== AOC3 – Amine oxidase, Canis lupus [A0A5F4C6Q3] ==

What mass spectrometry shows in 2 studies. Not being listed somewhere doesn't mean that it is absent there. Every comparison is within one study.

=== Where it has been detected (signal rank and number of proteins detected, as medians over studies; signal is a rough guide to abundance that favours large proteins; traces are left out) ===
mammary tumor — #150 of 2000 (1 study)
cerebrospinal fluid — #430 of 1000 (1 study)

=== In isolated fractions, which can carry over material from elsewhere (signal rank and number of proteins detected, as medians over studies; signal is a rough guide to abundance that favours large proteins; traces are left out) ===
cerebrospinal fluid, SEC fraction 5 — #320 of 1200 (1 study)

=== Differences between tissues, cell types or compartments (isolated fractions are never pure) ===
SEC fraction 3 vs SEC fraction 5 — pooled cerebrospinal fluid from dogs — 78× lower (n=3)